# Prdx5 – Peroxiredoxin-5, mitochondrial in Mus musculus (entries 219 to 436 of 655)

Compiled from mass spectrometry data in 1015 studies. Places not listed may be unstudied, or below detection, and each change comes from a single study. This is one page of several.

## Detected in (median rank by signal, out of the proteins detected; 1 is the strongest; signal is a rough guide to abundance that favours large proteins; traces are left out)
* mammary tumor cells: rank 280 of 2800 (2 studies, 160 to 390)
* 3T3-L1 adipocytes: rank 290 of 3000 (1 study)
* neuroblastoma tumor: rank 480 of 8200 (2 studies, 330 to 630)
* spleen T cells: rank 310 of 3300 (1 study)
* blood plasma (Mus musculus with Candida albicans): rank 120 of 450 (1 study)
* MIN6 cells: rank 410 of 5600 (2 studies, 400 to 420)
* distal colon: rank 430 of 6000 (1 study)
* urine: rank 140 of 610 (5 studies, 76 to 170)
* pancreas: rank 390 of 4800 (4 studies, 360 to 520)
* mast cells: rank 460 of 6600 (1 study)
* inhibitory forebrain neurons: rank 360 of 3800 (1 study)
* Th2 cells: rank 500 of 7200 (2 studies, 220 to 780)
* aortic arch: rank 260 of 1900 (2 studies, 180 to 350)
* kidney medullary cells: rank 390 of 4200 (1 study)
* Hoxb8 progenitor cells: rank 420 of 4800 (1 study)
* trachea: rank 220 of 1300 (1 study)
* podocytes: rank 460 of 5500 (2 studies, 320 to 600)
* intestinal dendritic cells: rank 150 of 580 (1 study)
* diaphragm: rank 500 of 6100 (1 study)
* immortalized macrophages: rank 370 of 3400 (2 studies, 300 to 450)
* cortical thymic epithelial cells: rank 360 of 2900 (1 study)
* spleen B cells: rank 510 of 5900 (2 studies, 360 to 650)
* muscle: rank 310 of 2200 (2 studies, 300 to 320)
* pancreatic cancer organoids: rank 480 of 5100 (1 study)
* primary myoblasts: rank 480 of 5000 (2 studies, 290 to 670)
* activated B cells: rank 600 of 7800 (2 studies, 320 to 870)
* intestinal organoids: rank 460 of 4600 (3 studies, 400 to 940)
* T cells: rank 500 of 5100 (4 studies, 160 to 1100)
* heart endothelial cells: rank 200 of 820 (1 study)
* skeletal muscle fibers: rank 290 of 1700 (2 studies, 220 to 360)
* triceps brachii muscle: rank 320 of 2000 (1 study)
* iKras PDAC cells: rank 510 of 5100 (1 study)
* RAW264.7 cells: rank 440 of 3800 (6 studies, 170 to 600)
* J774A.1 cells: rank 550 of 5900 (1 study)
* dorsal root ganglion macrophages: rank 320 of 1900 (1 study)
* fetal liver HSPCs: rank 450 of 3800 (1 study)
* IMG microglial cells: rank 650 of 7700 (2 studies, 480 to 830)
* LM3 cells: rank 570 of 5800 (1 study)
* hematopoietic progenitor cells: rank 610 of 6600 (1 study)
* embryonic cerebral cortex: rank 600 of 6200 (2 studies, 360 to 830)
* MEF cells: rank 550 of 5100 (1 study)
* liver sinusoidal endothelial cells: rank 620 of 6500 (1 study)
* lineage-negative bone marrow cells: rank 490 of 4000 (1 study)
* kidney glomerulus: rank 730 of 8800 (1 study)
* lymph node fibroblastic reticular cells: rank 410 of 2800 (1 study)
* hepatocellular carcinoma tumor: rank 260 of 1100 (1 study)
* colon (Mus musculus with Citrobacter rodentium): rank 540 of 4700 (1 study)
* periodontal ligament: rank 180 of 500 (1 study)
* ileum: rank 310 of 1600 (3 studies, 140 to 510)
* lung tumor: rank 560 of 5000 (2 studies, 510 to 610)
* CD8+ T cells: rank 660 of 6500 (15 studies, middle half 450 to 950)
* fibroblasts: rank 660 of 6400 (2 studies, 560 to 760)
* plantaris muscle: rank 140 of 300 (1 study)
* cerebral microvessels: rank 410 of 2300 (1 study)
* colon enterocytes: rank 330 of 1500 (1 study)
* cortical cultures: rank 450 of 2700 (2 studies, 160 to 730)
* B cells: rank 670 of 6000 (3 studies, 330 to 1500)
* oral lavage: rank 120 of 200 (1 study)
* Y1 cells: rank 510 of 3400 (1 study)
* NIH-3T3 cells: rank 570 of 4300 (9 studies, middle half 440 to 830)
* Paneth cells (Mus musculus with Salmonella enterica): rank 590 of 4600 (1 study)
* type II pneumocytes: rank 350 of 1600 (1 study)
* oocytes and preimplantation embryos: rank 450 of 2600 (1 study)
* spinal cord neural stem cells: rank 650 of 5400 (1 study)
* NCU10K cells: rank 530 of 3600 (1 study)
* Ba/F3 cells: rank 630 of 4900 (3 studies, 210 to 720)
* Paneth cells: rank 610 of 4600 (1 study)
* splenic CD4+ T cells: rank 380 of 1700 (1 study)
* primary neurons: rank 660 of 5000 (2 studies, 160 to 1200)
* thoracic aorta: rank 620 of 4400 (2 studies, 320 to 920)
* intestinal crypts: rank 580 of 3800 (2 studies, 140 to 1000)
* RAW264.7 cells (Mus musculus with Streptococcus suis): rank 500 of 2800 (1 study)
* cone photoreceptors: rank 320 of 1100 (1 study)
* osteoclasts: rank 570 of 3400 (1 study)
* flexor digitorum brevis muscle: rank 400 of 1700 (1 study)
* alveolar type 2 cells: rank 620 of 3700 (1 study)
* tenocytes: rank 800 of 6200 (1 study)
* liver endothelial cells: rank 650 of 4100 (1 study)
* lens: rank 570 of 3100 (2 studies, 540 to 600)
* LSK hematopoietic stem and progenitor cells: rank 400 of 1500 (1 study)
* skeletal muscle endothelial cells: rank 300 of 810 (1 study)
* BMA3.1A7 cells: rank 790 of 5500 (1 study)
* Hepa 1-6 cells: rank 830 of 6100 (2 studies, 700 to 950)
* preMegE bone marrow progenitors: rank 690 of 4200 (1 study)
* ileum (Mus musculus with Schistosoma mansoni): rank 360 of 1100 (1 study)
* colon absorptive progenitor cells: rank 440 of 1600 (1 study)
* mesangial cells: rank 650 of 3500 (1 study)
* embryo: rank 820 of 5400 (2 studies, 86 to 1500)
* hematopoietic stem cells: rank 440 of 1500 (3 studies, 190 to 710)
* superior mesenteric artery: rank 550 of 2400 (1 study)
* pre-B cells: rank 610 of 3000 (2 studies, 340 to 880)
* cortical neurons (Mus musculus with West Nile virus): rank 790 of 4800 (1 study)
* ML-1 cells: rank 950 of 7000 (1 study)
* forebrain excitatory neurons: rank 790 of 4700 (1 study)
* CGR8 cells: rank 900 of 6000 (1 study)
* Hoxb8-FL cells: rank 600 of 2600 (1 study)
* CLU177 cells: rank 770 of 4100 (1 study)
* LLC cells: rank 890 of 5500 (1 study)
* lung endothelial cells: rank 360 of 900 (1 study)
* CT26 cells: rank 570 of 2100 (1 study)
* brain interstitial fluid: rank 280 of 510 (1 study)
* MPC3 cells: rank 630 of 2500 (1 study)
* embryo head: rank 1100 of 7400 (1 study)
* lacrimal gland: rank 480 of 1500 (1 study)
* feces (microbial community with Mus musculus): rank 350 of 750 (1 study)
* cecal submucosal edema: rank 580 of 2100 (1 study)
* hippocampal graft (Homo sapiens with Mus musculus): rank 1200 of 7600 (1 study)
* cerebrospinal fluid: rank 580 of 1900 (4 studies, 360 to 720)
* bone marrow pro/pre-B cells: rank 870 of 4200 (1 study)
* embryonic heart ventricle: rank 300 of 500 (1 study)
* Pfa1 cells: rank 870 of 4100 (1 study)
* preCFU-E bone marrow progenitors: rank 920 of 4400 (1 study)
* cardiac outflow tract: rank 1100 of 6200 (1 study)
* colon tuft cells: rank 400 of 830 (1 study)
* pancreatic epithelial cells: rank 1000 of 5400 (1 study)
* colon crypt stem cells: rank 570 of 1600 (1 study)
* RIL-175 cells: rank 650 of 1900 (1 study)
* neural progenitor cells: rank 1000 of 4600 (2 studies, 690 to 1400)
* bone marrow stromal cells: rank 430 of 800 (1 study)
* blood plasma: rank 470 of 900 (6 studies, 120 to 630)
* neural stem cells: rank 970 of 3600 (4 studies, 340 to 2200)
* neocortex: rank 1200 of 5100 (1 study)
* naive CD4+ T cells: rank 970 of 3500 (4 studies, 320 to 2400)
* Neuro-2a cells: rank 1200 of 5200 (4 studies, 830 to 1300)
* nucleus pulposus: rank 1100 of 4300 (1 study)
* rod photoreceptors: rank 540 of 1100 (1 study)
* T-cell blasts: rank 1100 of 4100 (1 study)
* pluripotent stem cells: rank 1400 of 7000 (1 study)
* Pfa1 embryonic fibroblasts: rank 760 of 1900 (1 study)
* granulosa cells: rank 990 of 3200 (1 study)
* colon secretory progenitor cells: rank 590 of 1100 (1 study)
* head: rank 1400 of 5800 (1 study)
* B16-F10 cells: rank 1600 of 7400 (1 study)
* N9 microglia: rank 1500 of 6300 (1 study)
* cortical projection neurons: rank 770 of 1400 (1 study)
* glomerular endothelial cells: rank 1300 of 4000 (1 study)
* NSC-34 cells: rank 1600 of 6300 (1 study)
* embryonic stem cells: rank 1500 of 5000 (25 studies, middle half 1100 to 2000)
* naive CD8+ T cells: rank 1500 of 4700 (2 studies, 910 to 2000)
* intestinal villus: rank 690 of 1000 (1 study)
* cancer-associated fibroblasts: rank 1600 of 5500 (1 study)
* B16 cells: rank 1600 of 5600 (1 study)
* gastruloids: rank 1600 of 5000 (1 study)
* muscle satellite cells: rank 1300 of 2700 (1 study)
* Th17 cells: rank 1700 of 4600 (2 studies, 240 to 3200)
* E0771 cells: rank 2200 of 6000 (1 study)
* lymph node T cells: rank 2400 of 7000 (1 study)
* reticulocytes: rank 1600 of 2700 (1 study)
* somites: rank 2800 of 7500 (1 study)
* tail tendon: rank 1600 of 2300 (1 study)
* anterior presomitic mesoderm: rank 2900 of 7500 (1 study)
* retinal progenitor cells: rank 2300 of 4700 (1 study)
* posterior presomitic mesoderm: rank 2900 of 7400 (1 study)
* MH22a cells: rank 3200 of 6300 (1 study)

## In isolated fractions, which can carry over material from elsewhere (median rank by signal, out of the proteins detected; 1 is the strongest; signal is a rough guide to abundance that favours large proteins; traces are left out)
* bone marrow neutrophils, neutrophil extracellular traps: rank 17 of 4600 (1 study)
* bone marrow neutrophils, neutrophil extracellular traps (Mus musculus with SFTS virus): rank 19 of 4200 (1 study)
* kidney, nuclear extract: rank 36 of 7200 (1 study)
* small intestinal epithelial cells, membranes: rank 36 of 6400 (1 study)
* mesothelial cells, membranes: rank 44 of 6000 (1 study)
* bone marrow, cytoplasm: rank 50 of 7300 (1 study)
* brain, peptide fraction (molecular weight cut-off filtrate): rank 19 of 630 (1 study)
* striatum, synaptosomes: rank 78 of 7800 (1 study)
* bone marrow, membranes: rank 83 of 8500 (1 study)
* small intestinal epithelial cells, cytosol: rank 71 of 4900 (1 study)
* kidney tubular epithelial cells, mitochondria: rank 41 of 1400 (1 study)
* hippocampus, P2 membrane fraction: rank 60 of 2900 (1 study)
* inferior colliculus, synaptosome-enriched P2 fraction: rank 77 of 4700 (1 study)
* brain, mitochondrial-derived vesicles: rank 21 of 330 (1 study)
* hippocampus, cytosol: rank 100 of 7800 (1 study)
* cortical neuron soma, soma: rank 97 of 5800 (1 study)
* striatum, synaptic mitochondria: rank 42 of 1000 (1 study)
* brain, mitochondria: rank 64 of 2400 (3 studies, 60 to 210)
* hepatic stellate cells, membranes: rank 83 of 3900 (1 study)
* cerebral cortex, cytosol: rank 130 of 8200 (1 study)
* cortical neuron neurites, neurites: rank 97 of 4500 (1 study)
* kidney, mitochondria: rank 54 of 1100 (2 studies, 33 to 74)
* hippocampus, soluble fraction: rank 68 of 1500 (1 study)
* cerebellar neurons, axons: rank 66 of 1100 (1 study)
* hippocampus, synaptosomes: rank 120 of 3900 (6 studies, 51 to 310)
* primary hepatocytes, culture medium: rank 110 of 2900 (1 study)
* astrocytes, culture medium: rank 130 of 3400 (1 study)
* synaptosomes: rank 110 of 2300 (2 studies, 100 to 120)
* C2C12 cells, cytoplasm: rank 200 of 6900 (1 study)
* liver, membranes: rank 150 of 3500 (1 study)
* brown adipocytes, mitochondria: rank 150 of 3200 (1 study)
* kidney, ribosomes: rank 46 of 310 (1 study)
* brain, synaptosomes: rank 110 of 1800 (1 study)
* gonadal white adipocytes, culture medium: rank 230 of 6900 (1 study)
* cerebral cortex, synaptosomes: rank 220 of 6400 (2 studies, 110 to 340)
* kidney, extracted fraction: rank 140 of 2300 (1 study)
* heart, mitochondria: rank 86 of 890 (14 studies, middle half 85 to 110)
* striatum, synaptic membranes: rank 150 of 2700 (2 studies, 120 to 180)
* striatum, extracellular vesicles: rank 82 of 790 (1 study)
* liver, nuclear extract: rank 250 of 6500 (1 study)
* brain and spinal cord, myelin: rank 220 of 4400 (1 study)
* liver, cytoplasm: rank 270 of 6600 (1 study)
* fibroblasts, culture medium: rank 150 of 1900 (2 studies, 93 to 210)
* hepatic stellate cells, cytosol: rank 190 of 3100 (1 study)
* liver, mitochondria: rank 140 of 1600 (9 studies, middle half 130 to 150)
* brain, synaptoneurosomes: rank 230 of 4300 (1 study)
* cerebral cortex, synaptoneurosomes: rank 260 of 5500 (2 studies, 62 to 460)
* lung, nuclear extract: rank 310 of 7400 (1 study)
* dental epithelium, nucleus: rank 160 of 2000 (1 study)
* brain, synaptic vesicles: rank 200 of 3100 (1 study)
* hippocampus, plaque penumbra 2: rank 77 of 440 (1 study)
* skeletal muscle, soluble fraction: rank 200 of 3100 (1 study)
* hepatocytes, culture medium: rank 140 of 1400 (1 study)
* hippocampus, senile plaques: rank 61 of 250 (1 study)
* iKras PDAC cells, OOPS organic phase: rank 200 of 2600 (1 study)
* brain, amyloid plaques: rank 99 of 610 (1 study)
* lung, soluble fraction: rank 180 of 1900 (1 study)
* heart, membranes: rank 250 of 3800 (2 studies, 230 to 270)
* cerebellum, synaptic membranes: rank 230 of 3000 (1 study)
* skeletal muscle, mitochondria: rank 110 of 680 (2 studies, 94 to 120)
* cortical cultures, culture medium (Mus musculus with Human alphaherpesvirus 1): rank 210 of 2600 (1 study)
* cortical neurons, axons: rank 140 of 1100 (1 study)
* hippocampus, plaque penumbra 1: rank 79 of 360 (1 study)
* spleen macrophages, culture medium: rank 74 of 280 (1 study)